Apoptosis-inducing factor 3 (Aifm3), Mus musculus [Q3TY86]

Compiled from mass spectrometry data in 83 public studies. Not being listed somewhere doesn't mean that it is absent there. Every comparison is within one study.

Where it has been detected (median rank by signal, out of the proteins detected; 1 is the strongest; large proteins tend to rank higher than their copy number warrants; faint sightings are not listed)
* thalamus  rank 1700 of 8800 (1 study)
* cerebellum  rank 1900 of 6000 (6 studies, 650 to 3000)
* prefrontal cortex  rank 2100 of 6200 (3 studies, 1300 to 2200)
* ventral tegmental area  rank 1800 of 3200 (1 study)
* brain  rank 2500 of 6000 (23 studies, middle half 2300 to 3300)
* striatum  rank 2800 of 7200 (4 studies, 1800 to 3600)
* circle of Willis  rank 2100 of 4000 (1 study)
* astrocytes  rank 2900 of 6200 (1 study)
* hippocampus  rank 2700 of 5100 (20 studies, middle half 2400 to 2900)
* cerebral cortex  rank 2900 of 5600 (10 studies, middle half 2400 to 3000)
* kidney  rank 3600 of 8200 (2 studies, 2700 to 4600)
* forebrain  rank 3500 of 7600 (1 study)
* podocytes  rank 2400 of 3500 (1 study)
* hypothalamus  rank 3400 of 6700 (4 studies, 2900 to 4000)
* cortex  rank 2900 of 4200 (1 study)
* dentate gyrus  rank 3300 of 4700 (1 study)
* glomeruli  rank 5000 of 9700 (1 study)
* brain endothelial cells  rank 4700 of 7200 (1 study)
* kidney glomerulus  rank 5400 of 8800 (1 study)

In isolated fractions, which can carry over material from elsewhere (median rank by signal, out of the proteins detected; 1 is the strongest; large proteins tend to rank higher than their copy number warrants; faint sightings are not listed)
* brain, membranes  rank 870 of 4600 (1 study)
* cerebral cortex, synaptosomes  rank 1400 of 8100 (1 study)
* hippocampus, synaptosomes  rank 1300 of 6600 (2 studies, 1000 to 1600)

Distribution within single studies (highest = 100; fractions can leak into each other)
* brain 100, kidney 42, liver 32
* brain 100, liver 25, kidney 25
* brain 100
* dorsal spinal cord 100, sciatic nerve 9, dorsal root ganglion 8

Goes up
* 4 weeks vs 1 week of age, in brain of C57BL/6J mice: 5.3-fold (n=9)

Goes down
* anti-THSD7A IgG vs control IgG, in wild-type mice, in isolated glomeruli of mice: 2.8-fold (n=7)
* early pachytene vs zygotene spermatocytes, in sorted male germ cells from mouse testis: 1.7-fold (n=3)

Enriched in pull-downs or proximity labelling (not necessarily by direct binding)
* astrocyte TurboID endfoot pull-down vs tdTomato control pull-down, both LPS-injected, in streptavidin pull-downs of biotinylated proteins from isolated cortical blood vessels of adult mice with astrocyte-specific AAV expression: quantified only in TurboID LPS (n=3)
* Anxa1-Cre APEX2 pull-down vs Cre-negative control, Lrrk2 G2019S vehicle, in streptavidin pull-downs of APEX2-biotinylated proteins from the striatum of adult mice with Anxa1-Cre-targeted dopamine axons: quantified only in G2019S vehicle (n=3)
* Anxa1-Cre APEX2 pull-down vs Cre-negative control, Lrrk2 G2019S vehicle, in streptavidin pull-downs of APEX2-biotinylated proteins from the substantia nigra pars compacta of adult mice with Anxa1-Cre-targeted dopamine neurons: 17-fold (n=3)

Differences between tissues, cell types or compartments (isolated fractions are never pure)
* dorsal spinal cord vs dorsal root ganglia, in Mus musculus: 12-fold higher (n=6)
* hippocampus vs cerebral cortex, in Mus musculus: 1.6-fold lower (n=16)
* kidney vs brain, in Mus musculus: 2.4-fold lower (n=2)
* kidney vs brain, in Mus musculus: 4.1-fold lower (n=2)
* liver vs brain, in Mus musculus: 3.1-fold lower (n=2)
* liver vs brain, in Mus musculus: 4-fold lower (n=2)
* podocytes vs endothelial cells, in Mus musculus: quantified only in podocyte (n=5)